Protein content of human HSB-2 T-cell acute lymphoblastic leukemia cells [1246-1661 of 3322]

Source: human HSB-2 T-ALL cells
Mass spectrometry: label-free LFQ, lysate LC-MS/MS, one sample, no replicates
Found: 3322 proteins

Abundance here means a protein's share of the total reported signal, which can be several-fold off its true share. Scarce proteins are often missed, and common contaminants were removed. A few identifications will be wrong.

rank	symbol	protein_name	abundance (ppm)
1246	UQCRH	Cytochrome b-c1 complex subunit 6, mitochondrial	75
1247	ITPA	Inosine triphosphate pyrophosphatase	75
1248	MYO18A	Unconventional myosin-XVIIIa	74
1249	CPSF3	Cleavage and polyadenylation specificity factor subunit 3	74
1250	NCAPG	Condensin complex subunit 3	74
1251	SEPHS1	Selenide, water dikinase 1	74
1252	GET3	ATPase GET3	74
1253	PPP2R2A/PPP2R2C/PPP2R2B	Serine/threonine-protein phosphatase 2A 55 kDa regulatory subunit B alpha isoform	74
1254	IL16	Pro-interleukin-16	74
1255	ABCF1	ATP-binding cassette sub-family F member 1	74
1256	COPS2	COP9 signalosome complex subunit 2	74
1257	IDE	Insulin-degrading enzyme	73
1258	MRPL12	Large ribosomal subunit protein bL12m	73
1259	EBP	3-beta-hydroxysteroid-Delta(8),Delta(7)-isomerase	73
1260	SKIC8	Superkiller complex protein 8	73
1261	ENSA	Alpha-endosulfine	73
1262	NIPSNAP1	Protein NipSnap homolog 1	73
1263	IK	Protein Red	73
1264	SORD	Sorbitol dehydrogenase	73
1265	BZW2	eIF5-mimic protein 1	73
1266	UBA3	NEDD8-activating enzyme E1 catalytic subunit	72
1267	UBE2O	(E3-independent) E2 ubiquitin-conjugating enzyme	72
1268	ELOVL5	Very long chain fatty acid elongase 5	72
1269	YLPM1	YLP motif-containing protein 1	72
1270	TRBC2/TRBC1	T cell receptor beta constant 2	72
1271	HPCAL1/HPCA	Hippocalcin-like protein 1	72
1272	LSS	Lanosterol synthase	72
1273	LANCL1	Glutathione S-transferase LANCL1	72
1274	UCHL3	Ubiquitin carboxyl-terminal hydrolase isozyme L3	72
1275	MTCH2	Mitochondrial carrier homolog 2	72
1276	NDUFA4	Cytochrome c oxidase subunit NDUFA4	71
1277	RPS6KA3/RPS6KA6/MAST3/…	Ribosomal protein S6 kinase alpha-3	71
1278	TFG	Protein TFG	71
1279	AP1B1	AP-1 complex subunit beta-1	71
1280	THOP1	Thimet oligopeptidase	71
1281	TERF2IP	Telomeric repeat-binding factor 2-interacting protein 1	71
1282	SLK	STE20-like serine/threonine-protein kinase	71
1283	PGAM5	Serine/threonine-protein phosphatase PGAM5, mitochondrial	71
1284	ARHGEF6	Rho guanine nucleotide exchange factor 6	71
1285	GATD3	Glutamine amidotransferase-like class 1 domain-containing protein 3, mitochondrial	71
1286	HMGA1	High mobility group protein HMG-I/HMG-Y	71
1287	PTPA	Serine/threonine-protein phosphatase 2A activator	70
1288	TOR1AIP1	Torsin-1A-interacting protein 1	70
1289	GRHPR	Glyoxylate reductase/hydroxypyruvate reductase	70
1290	SNX3	Sorting nexin-3	70
1291	NUP98	Nuclear pore complex protein Nup98-Nup96	70
1292	LSM14A	Protein LSM14 homolog A	70
1293	ABCF2	ATP-binding cassette sub-family F member 2	70
1294	NMT1	Glycylpeptide N-tetradecanoyltransferase 1	70
1295	ATOX1	Copper transport protein ATOX1	70
1296	STRBP	Spermatid perinuclear RNA-binding protein	70
1297	GSTK1	Glutathione S-transferase kappa 1	69
1298	SEC61A1/SEC61A2	Protein transport protein Sec61 subunit alpha isoform 1	69
1299	ROCK1	Rho-associated protein kinase 1	69
1300	UBA5	Ubiquitin-like modifier-activating enzyme 5	69
1301	PPP1CB	Serine/threonine-protein phosphatase PP1-beta catalytic subunit	69
1302	RAB21	Ras-related protein Rab-21	69
1303	SF3A2	Splicing factor 3A subunit 2	69
1304	CRYZ	Quinone oxidoreductase	69
1305	DBI	Acyl-CoA-binding protein	68
1306	PMPCA	Mitochondrial-processing peptidase subunit alpha	68
1307	CZIB	CXXC motif containing zinc binding protein	68
1308	ADNP	Activity-dependent neuroprotector homeobox protein	68
1309	MCTS1	Malignant T-cell-amplified sequence 1	68
1310	HDGFL2	Hepatoma-derived growth factor-related protein 2	68
1311	SF3B4	Splicing factor 3B subunit 4	68
1312	PPP1R7	Protein phosphatase 1 regulatory subunit 7	68
1313	HELLS	Lymphoid-specific helicase	68
1314	HMOX2	Heme oxygenase 2	68
1315	CYCS	Cytochrome c	67
1316	MFAP1	Microfibrillar-associated protein 1	67
1317	MYDGF	Myeloid-derived growth factor	67
1318	PCLAF	PCNA-associated factor	67
1319	CD2AP	CD2-associated protein	67
1320	MORF4L1	Mortality factor 4-like protein 1	67
1321	PPID	Peptidyl-prolyl cis-trans isomerase D	67
1322	RAD50	DNA repair protein RAD50	67
1323	COPG2/PIGB	Coatomer subunit gamma-2	67
1324	PDE12	2',5'-phosphodiesterase 12	67
1325	SUCLA2	Succinate--CoA ligase [ADP-forming] subunit beta, mitochondrial	67
1326	RANBP3	Ran-binding protein 3	66
1327	NAE1	NEDD8-activating enzyme E1 regulatory subunit	66
1328	TXNDC12	Thioredoxin domain-containing protein 12	66
1329	PTPN7	Tyrosine-protein phosphatase non-receptor type 7	66
1330	ERP44	Endoplasmic reticulum resident protein 44	66
1331	TCOF1	Treacle protein	66
1332	APMAP	Adipocyte plasma membrane-associated protein	66
1333	ATP6V1B2/ATP6V1B1	V-type proton ATPase subunit B, brain isoform	66
1334	PRPF3	U4/U6 small nuclear ribonucleoprotein Prp3	66
1335	RNF20	E3 ubiquitin-protein ligase BRE1A	65
1336	ACAP1	Arf-GAP with coiled-coil, ANK repeat and PH domain-containing protein 1	65
1337	LRBA	Lipopolysaccharide-responsive and beige-like anchor protein	65
1338	SNRPB2	U2 small nuclear ribonucleoprotein B''	65
1339	TBL3	Transducin beta-like protein 3	65
1340	MTHFD1L	Monofunctional C1-tetrahydrofolate synthase, mitochondrial	65
1341	SMARCD2	SWI/SNF-related matrix-associated actin-dependent regulator of chromatin subfamily D member 2	65
1342	LSM8	U6 snRNA-associated Sm-like protein LSm8	65
1343	AIMP2	Aminoacyl tRNA synthase complex-interacting multifunctional protein 2	65
1344	SEMA7A	Semaphorin-7A	65
1345	PYGB	Glycogen phosphorylase, brain form	65
1346	RAB2A	Ras-related protein Rab-2A	65
1347	SNX6/SNX32	Sorting nexin-6	65
1348	WDHD1	WD repeat and HMG-box DNA-binding protein 1	65
1349	VPS13C	Intermembrane lipid transfer protein VPS13C	65
1350	TSNAX	Translin-associated protein X	65
1351	ERAP1	Endoplasmic reticulum aminopeptidase 1	65
1352	TPX2	Targeting protein for Xklp2	65
1353	CHMP4B	Charged multivesicular body protein 4b	65
1354	KIFC1	Kinesin-like protein KIFC1	64
1355	PTPN1	Tyrosine-protein phosphatase non-receptor type 1	64
1356	UBQLN4	Ubiquilin-4	64
1357	TXLNA	Alpha-taxilin	64
1358	CMPK2	UMP-CMP kinase 2, mitochondrial	64
1359	MRTO4	mRNA turnover protein 4 homolog	64
1360	UQCRFS1/UQCRFS1P1	Cytochrome b-c1 complex subunit Rieske, mitochondrial	64
1361	CSTF1	Cleavage stimulation factor subunit 1	64
1362	ZRANB2	Zinc finger Ran-binding domain-containing protein 2	64
1363	GNG2	Guanine nucleotide-binding protein G(I)/G(S)/G(O) subunit gamma-2	63
1364	BAX	Apoptosis regulator BAX	63
1365	NXF1	Nuclear RNA export factor 1	63
1366	CUL4A	Cullin-4A	63
1367	COMT	Catechol O-methyltransferase	63
1368	LETM1	Mitochondrial proton/calcium exchanger protein	63
1369	GORASP2	Golgi reassembly-stacking protein 2	63
1370	SAMM50	Sorting and assembly machinery component 50 homolog	63
1371	NUP54	Nucleoporin p54	63
1372	GNAS	Guanine nucleotide-binding protein G(s) subunit alpha isoforms short	63
1373	NEDD4	E3 ubiquitin-protein ligase NEDD4	62
1374	STAU2	Double-stranded RNA-binding protein Staufen homolog 2	62
1375	DENR	Density-regulated protein	62
1376	USP10	Ubiquitin carboxyl-terminal hydrolase 10	62
1377	ADK	Adenosine kinase	62
1378	ACSL4	Long-chain-fatty-acid--CoA ligase 4	61
1379	GLG1	Golgi apparatus protein 1	61
1380	PTPRCAP	Protein tyrosine phosphatase receptor type C-associated protein	61
1381	GLRX	Glutaredoxin-1	61
1382	MBP	Myelin basic protein	61
1383	NIBAN2	Protein Niban 2	61
1384	AP2M1	AP-2 complex subunit mu	61
1385	WDR43	WD repeat-containing protein 43	61
1386	RBM10	RNA-binding protein 10	61
1387	HK2/HK3/HKDC1	Hexokinase-2	61
1388	USP9X/USP9Y	Ubiquitin carboxyl-terminal hydrolase 9X	61
1389	DNAJB11	DnaJ homolog subfamily B member 11	61
1390	ACSL3	Fatty acid CoA ligase Acsl3	61
1391	VPS29	Vacuolar protein sorting-associated protein 29	61
1392	GTSF1	Gametocyte-specific factor 1	60
1393	SRP54	Signal recognition particle subunit SRP54	60
1394	SRRM1	Serine/arginine repetitive matrix protein 1	60
1395	TPD52L2	Tumor protein D54	60
1396	PPAT	Amidophosphoribosyltransferase	60
1397	NHP2	H/ACA ribonucleoprotein complex subunit 2	60
1398	GRWD1	Glutamate-rich WD repeat-containing protein 1	60
1399	ELAC2	Zinc phosphodiesterase ELAC protein 2	60
1400	IPO4	Importin-4	60
1401	PPP4R2	Serine/threonine-protein phosphatase 4 regulatory subunit 2	60
1402	TOMM22	Mitochondrial import receptor subunit TOM22 homolog	60
1403	RFC3	Replication factor C subunit 3	59
1404	PYM1	Partner of Y14 and mago	59
1405	TMED9	Transmembrane emp24 domain-containing protein 9	59
1406	SMARCB1	SWI/SNF-related matrix-associated actin-dependent regulator of chromatin subfamily B member 1	59
1407	WDR12	Ribosome biogenesis protein WDR12	59
1408	ATP5MK	ATP synthase F(0) complex subunit k, mitochondrial	58
1409	DIABLO	Diablo IAP-binding mitochondrial protein	58
1410	MLEC	Malectin	58
1411	SDF2L1	Stromal cell-derived factor 2-like protein 1	58
1412	NCOA5	Nuclear receptor coactivator 5	58
1413	SUCLG2	Succinate--CoA ligase [GDP-forming] subunit beta, mitochondrial	58
1414	EEF1E1	Eukaryotic translation elongation factor 1 epsilon-1	58
1415	TIMM9	Mitochondrial import inner membrane translocase subunit Tim9	58
1416	PLPBP	Pyridoxal phosphate homeostasis protein	58
1417	ITM2A	Integral membrane protein 2A	58
1418	DNAJB1	DnaJ homolog subfamily B member 1	58
1419	POLR2H	DNA-directed RNA polymerases I, II, and III subunit RPABC3	58
1420	KIF2A/KIF2B	Kinesin-like protein KIF2A	57
1421	TACC3	Transforming acidic coiled-coil-containing protein 3	57
1422	AP1G1	AP-1 complex subunit gamma-1	57
1423	CPSF1	Cleavage and polyadenylation specificity factor subunit 1	57
1424	HNRNPLL	Heterogeneous nuclear ribonucleoprotein L-like	57
1425	THYN1	Thymocyte nuclear protein 1	57
1426	NOLC1	Nucleolar and coiled-body phosphoprotein 1	57
1427	NUDCD1	NudC domain-containing protein 1	57
1428	ZC3H4	Zinc finger CCCH domain-containing protein 4	57
1429	PNPT1	Polyribonucleotide nucleotidyltransferase 1, mitochondrial	57
1430	PRPSAP2	Phosphoribosyl pyrophosphate synthase-associated protein 2	57
1431	BPNT1	3'(2'),5'-bisphosphate nucleotidase 1	57
1432	PPP1R8	Nuclear inhibitor of protein phosphatase 1	57
1433	PPP6R3	Serine/threonine-protein phosphatase 6 regulatory subunit 3	57
1434	SSR4	Translocon-associated protein subunit delta	57
1435	PPIL3	Peptidyl-prolyl cis-trans isomerase-like 3	57
1436	PSMB9	Proteasome subunit beta type-9	57
1437	CPSF2	Cleavage and polyadenylation specificity factor subunit 2	56
1438	STT3A	Dolichyl-diphosphooligosaccharide--protein glycosyltransferase subunit STT3A	56
1439	PES1	Pescadillo homolog	56
1440	HINT2	Adenosine 5'-monophosphoramidase HINT2	56
1441	NDUFS3	NADH dehydrogenase [ubiquinone] iron-sulfur protein 3, mitochondrial	56
1442	INTS3	Integrator complex subunit 3	56
1443	GPS1	COP9 signalosome complex subunit 1	56
1444	GALNT2	Polypeptide N-acetylgalactosaminyltransferase 2	56
1445	LARP1/LARP1B	La-related protein 1	56
1446	NAGK	N-acetyl-D-glucosamine kinase	55
1447	MESD	LRP chaperone MESD	55
1448	CIRBP	Cold-inducible RNA-binding protein	55
1449	UFC1	Ubiquitin-fold modifier-conjugating enzyme 1	55
1450	VPS26A	Vacuolar protein sorting-associated protein 26A	55
1451	ADD1	Alpha-adducin	55
1452	NPC2	NPC intracellular cholesterol transporter 2	55
1453	RCN2	Reticulocalbin-2	55
1454	CDC20	Cell division cycle protein 20 homolog	55
1455	ADRM1	Proteasomal ubiquitin receptor ADRM1	55
1456	GTPBP4	GTP-binding protein 4	55
1457	CELF1	CUGBP Elav-like family member 1	54
1458	CKS1B	Cyclin-dependent kinases regulatory subunit 1	54
1459	WBP11	WW domain-binding protein 11	54
1460	CD3D	T-cell surface glycoprotein CD3 delta chain	54
1461	IDI1/IDI2	Isopentenyl-diphosphate Delta-isomerase 1	54
1462	POLD1	DNA polymerase delta catalytic subunit	54
1463	ABRACL	Costars family protein ABRACL	54
1464	PTP4A2	Protein tyrosine phosphatase type IVA 2	54
1465	GYG1	Glycogenin-1	54
1466	PRKCA/PRKCG	Protein kinase C alpha type	54
1467	NDUFA6	NADH dehydrogenase [ubiquinone] 1 alpha subcomplex subunit 6	54
1468	SCFD1	Sec1 family domain-containing protein 1	54
1469	SEH1L	Nucleoporin SEH1	54
1470	CD47	Leukocyte surface antigen CD47	54
1471	LYAR	Cell growth-regulating nucleolar protein	53
1472	RPRD1B	Regulation of nuclear pre-mRNA domain-containing protein 1B	53
1473	DIS3	Exosome complex exonuclease RRP44	53
1474	TMEM33	Transmembrane protein 33	53
1475	PPM1B	Protein phosphatase 1B	53
1476	TFAM	Transcription factor A, mitochondrial	53
1477	EBNA1BP2	Probable rRNA-processing protein EBP2	53
1478	BCL11B	B-cell lymphoma/leukemia 11B	53
1479	RTN3	Reticulon-3	53
1480	IRF2BP2	Interferon regulatory factor 2-binding protein 2	53
1481	COQ6	Ubiquinone biosynthesis monooxygenase COQ6, mitochondrial	53
1482	IMPA1	Inositol monophosphatase 1	53
1483	PPP3CA	Protein phosphatase 3 catalytic subunit alpha	53
1484	M6PR	Cation-dependent mannose-6-phosphate receptor	53
1485	CGGBP1	CGG triplet repeat-binding protein 1	52
1486	SEC63	Translocation protein SEC63 homolog	52
1487	PRKCB	Protein kinase C beta type	52
1488	STAT5A	Signal transducer and activator of transcription 5A	52
1489	ZC3HAV1L	Zinc finger CCCH-type antiviral protein 1-like	52
1490	NUDT1	Oxidized purine nucleoside triphosphate hydrolase	52
1491	CYC1	Cytochrome c1, heme protein, mitochondrial	52
1492	ARHGAP25	Rho GTPase-activating protein 25	52
1493	SRSF10/SRSF12	Serine/arginine-rich splicing factor 10	52
1494	MOB3A	MOB kinase activator 3A	52
1495	RFTN1	Raftlin	52
1496	DEF6	Differentially expressed in FDCP 6 homolog	51
1497	POLA1	DNA polymerase alpha catalytic subunit	51
1498	P4HA1	Prolyl 4-hydroxylase subunit alpha-1	51
1499	LZIC	Protein LZIC	51
1500	ATP5ME	ATP synthase F(0) complex subunit e, mitochondrial	51
1501	RPIA	Ribose-5-phosphate isomerase	51
1502	LIMS1/LIMS3	LIM and senescent cell antigen-like-containing domain protein 1	51
1503	PPP2R5D	Serine/threonine-protein phosphatase 2A 56 kDa regulatory subunit delta isoform	51
1504	RO60	RNA-binding protein RO60	51
1505	RBM17	Splicing factor 45	51
1506	MRPS22	Small ribosomal subunit protein mS22	50
1507	NCLN	BOS complex subunit NCLN	50
1508	WIPF1	WAS/WASL-interacting protein family member 1	50
1509	IPO9	Importin-9	50
1510	PBK	Lymphokine-activated killer T-cell-originated protein kinase	50
1511	TUBG1/TUBG2	Tubulin gamma-1 chain	50
1512	CUL3	Cullin-3	50
1513	PRKACB	cAMP-dependent protein kinase catalytic subunit beta	49
1514	SH3KBP1	SH3 domain-containing kinase-binding protein 1	49
1515	DDX50	ATP-dependent RNA helicase DDX50	49
1516	NDUFS2	NADH dehydrogenase [ubiquinone] iron-sulfur protein 2, mitochondrial	49
1517	ABCD3	ATP-binding cassette sub-family D member 3	49
1518	SACM1L	Phosphatidylinositol-3-phosphatase SAC1	49
1519	RUNX1	Runt-related transcription factor 1	49
1520	FMNL1/FMNL2	Formin-like protein 1	49
1521	HEATR1	HEAT repeat-containing protein 1	49
1522	ELF1/ELF4	ETS-related transcription factor Elf-1	49
1523	ILK	Scaffold protein ILK	49
1524	PDLIM5	PDZ and LIM domain protein 5	49
1525	TICAM2/TMED7	TIR domain-containing adapter molecule 2	49
1526	SLTM	SAFB-like transcription modulator	48
1527	MAGED2/TRO	Melanoma-associated antigen D2	48
1528	NDRG3	Protein NDRG3	48
1529	PDCD4	Programmed cell death protein 4	48
1530	TP53BP1	TP53-binding protein 1	48
1531	GLUL	Glutamine synthetase	48
1532	BYSL	Bystin	48
1533	DNPH1	5-hydroxymethyl-dUMP N-hydrolase	48
1534	SUCLG1	Succinate--CoA ligase [ADP/GDP-forming] subunit alpha, mitochondrial	48
1535	ARHGAP15	Rho GTPase-activating protein 15	48
1536	TSFM	Elongation factor Ts, mitochondrial	48
1537	TRIR	Telomerase RNA component interacting RNase	48
1538	ACO1/PDE2A	Cytoplasmic aconitate hydratase	48
1539	TRMT10C	tRNA methyltransferase 10 homolog C	47
1540	NUP160	Nuclear pore complex protein Nup160	47
1541	CCDC47	PAT complex subunit CCDC47	47
1542	PLAA	Phospholipase A-2-activating protein	47
1543	NRAS	GTPase NRas	47
1544	LAMTOR1	Ragulator complex protein LAMTOR1	47
1545	RNASEH2A	Ribonuclease H2 subunit A	47
1546	PITRM1	Presequence protease, mitochondrial	47
1547	MIX23	Protein MIX23	46
1548	PMPCB	Mitochondrial-processing peptidase subunit beta	46
1549	PSMG1	Proteasome assembly chaperone 1	46
1550	PALM2AKAP2	PALM2-AKAP2 fusion protein	46
1551	FANCI	Fanconi anemia group I protein	46
1552	TM9SF2	Transmembrane 9 superfamily member 2	46
1553	DDX47	Probable ATP-dependent RNA helicase DDX47	46
1554	SMARCA2	SWI/SNF-related matrix-associated actin-dependent regulator of chromatin subfamily A member 2	46
1555	UFD1	Ubiquitin recognition factor in ER-associated degradation protein 1	46
1556	GSK3B	Glycogen synthase kinase-3 beta	46
1557	NUP133	Nuclear pore complex protein Nup133	46
1558	PAIP1	Polyadenylate-binding protein-interacting protein 1	46
1559	ILKAP	Integrin-linked kinase-associated serine/threonine phosphatase 2C	46
1560	CSTF2T	Cleavage stimulation factor subunit 2 tau variant	46
1561	NUP214	Nuclear pore complex protein Nup214	46
1562	TIPRL	TIP41-like protein	46
1563	CTR9	RNA polymerase-associated protein CTR9 homolog	46
1564	PPP2R1B	Serine/threonine-protein phosphatase 2A 65 kDa regulatory subunit A beta isoform	46
1565	GFUS	GDP-L-fucose synthase	46
1566	UBE2T	Ubiquitin-conjugating enzyme E2 T	46
1567	CCDC124	Coiled-coil domain-containing protein 124	45
1568	NDUFB9	NADH dehydrogenase [ubiquinone] 1 beta subcomplex subunit 9	45
1569	TAPBP	Tapasin	45
1570	ACBD3	Golgi resident protein GCP60	45
1571	YY1/ZFP42	Transcriptional repressor protein YY1	45
1572	MYCBP	c-Myc-binding protein	45
1573	COPS8	COP9 signalosome complex subunit 8	45
1574	RBM15	RNA-binding protein 15	45
1575	GZMA	Granzyme A	45
1576	NDUFS6	NADH dehydrogenase [ubiquinone] iron-sulfur protein 6, mitochondrial	45
1577	NDUFA9	NADH dehydrogenase [ubiquinone] 1 alpha subcomplex subunit 9, mitochondrial	45
1578	KPNA1	Importin subunit alpha-5	45
1579	PRPSAP1	Phosphoribosyl pyrophosphate synthase-associated protein 1	45
1580	SCAF4	SR-related and CTD-associated factor 4	44
1581	DFFA	DNA fragmentation factor subunit alpha	44
1582	OSBPL8	Oxysterol-binding protein-related protein 8	44
1583	MTA1	Metastasis-associated protein MTA1	44
1584	RNASEH2B	Ribonuclease H2 subunit B	44
1585	TIMM50	Mitochondrial import inner membrane translocase subunit TIM50	44
1586	NOC2L	Nucleolar complex protein 2 homolog	44
1587	AP1M1	AP-1 complex subunit mu-1	44
1588	GTF3C5	General transcription factor 3C polypeptide 5	44
1589	UBLCP1	Ubiquitin-like domain-containing CTD phosphatase 1	44
1590	FIP1L1	Pre-mRNA 3'-end-processing factor FIP1	44
1591	SEC23A	Protein transport protein Sec23A	44
1592	ATPAF1	ATP synthase mitochondrial F1 complex assembly factor 1	44
1593	NDUFV2	NADH dehydrogenase [ubiquinone] flavoprotein 2, mitochondrial	44
1594	ZC3H15	Zinc finger CCCH domain-containing protein 15	44
1595	TIMM44	Mitochondrial import inner membrane translocase subunit TIM44	44
1596	GOLGA3	Golgin subfamily A member 3	44
1597	GTPBP1	GTP-binding protein 1	44
1598	COPS5	COP9 signalosome complex subunit 5	43
1599	ARRB2	Beta-arrestin-2	43
1600	SMARCD1	SWI/SNF-related matrix-associated actin-dependent regulator of chromatin subfamily D member 1	43
1601	SAFB2	Scaffold attachment factor B2	43
1602	STAU1	Double-stranded RNA-binding protein Staufen homolog 1	43
1603	ADPRS	ADP-ribosylhydrolase ARH3	43
1604	TIMM13	Mitochondrial import inner membrane translocase subunit Tim13	43
1605	GBE1	1,4-alpha-glucan-branching enzyme	43
1606	ABI3	ABI gene family member 3	43
1607	UBE2L6	Ubiquitin/ISG15-conjugating enzyme E2 L6	43
1608	GRK2	Beta-adrenergic receptor kinase 1	43
1609	NOSIP	Nitric oxide synthase-interacting protein	43
1610	HDAC2	Histone deacetylase 2	43
1611	LYPLA2	Acyl-protein thioesterase 2	43
1612	XRCC1	DNA repair protein XRCC1	43
1613	MOV10	Helicase MOV-10	43
1614	RNASEH2C	Ribonuclease H2 subunit C	43
1615	BUD31	Protein BUD31 homolog	43
1616	STXBP2	Syntaxin-binding protein 2	43
1617	PKN1	Serine/threonine-protein kinase N1	43
1618	GFM1	Elongation factor G, mitochondrial	43
1619	DHX30	ATP-dependent RNA helicase DHX30	43
1620	RBM26	RNA-binding protein 26	43
1621	STK4	Serine/threonine-protein kinase 4	43
1622	NDUFA10	NADH dehydrogenase [ubiquinone] 1 alpha subcomplex subunit 10, mitochondrial	43
1623	VBP1	Prefoldin subunit 3	42
1624	IDH3B	Isocitrate dehydrogenase [NAD] subunit beta, mitochondrial	42
1625	NUFIP2	FMR1-interacting protein NUFIP2	42
1626	SRSF4	Serine/arginine-rich splicing factor 4	42
1627	DNAJB6/DNAJB3/DNAJB8/…	DnaJ homolog subfamily B member 6	42
1628	RBX1	E3 ubiquitin-protein ligase RBX1	42
1629	CD2BP2	CD2 antigen cytoplasmic tail-binding protein 2	42
1630	SCD	Stearoyl-CoA desaturase	42
1631	INPP5D/CLNK	Phosphatidylinositol 3,4,5-trisphosphate 5-phosphatase 1	42
1632	PITPNA	Phosphatidylinositol transfer protein alpha isoform	42
1633	EML4	Echinoderm microtubule-associated protein-like 4	42
1634	GNL3	Guanine nucleotide-binding protein-like 3	42
1635	THUMPD1	THUMP domain-containing protein 1	42
1636	KDM3B	Lysine-specific demethylase 3B	42
1637	THOC2	THO complex subunit 2	42
1638	KPNA3	Importin subunit alpha-4	41
1639	AP3M1/AP3M2	AP-3 complex subunit mu-1	41
1640	RNF40	E3 ubiquitin-protein ligase BRE1B	41
1641	IKZF1	DNA-binding protein Ikaros	41
1642	FRG1	Protein FRG1	41
1643	RTF2	Replication termination factor 2	41
1644	TSR1	Pre-rRNA-processing protein TSR1 homolog	41
1645	EIF2AK2	Interferon-induced, double-stranded RNA-activated protein kinase	41
1646	MVD	Diphosphomevalonate decarboxylase	41
1647	SYMPK	Symplekin	41
1648	CLPP	ATP-dependent Clp protease proteolytic subunit, mitochondrial	41
1649	PRPF38B	Pre-mRNA-splicing factor 38B	41
1650	ACADVL	Very long-chain specific acyl-CoA dehydrogenase, mitochondrial	41
1651	ATP5MF	ATP synthase F(0) complex subunit f, mitochondrial	41
1652	SNX5	Sorting nexin-5	41
1653	BCCIP	BRCA2 and CDKN1A-interacting protein	41
1654	ASF1B	Histone chaperone ASF1B	41
1655	KIF2C	Kinesin-like protein KIF2C	41
1656	CDK11A/CDK11B	Cyclin-dependent kinase 11A	41
1657	MTHFD2	Bifunctional methylenetetrahydrofolate dehydrogenase/cyclohydrolase, mitochondrial	41
1658	VAMP3	Vesicle-associated membrane protein 3	41
1659	SPCS2	Signal peptidase complex subunit 2	40
1660	LSM3	U6 snRNA-associated Sm-like protein LSm3	40
1661	NUP107	Nuclear pore complex protein Nup107	40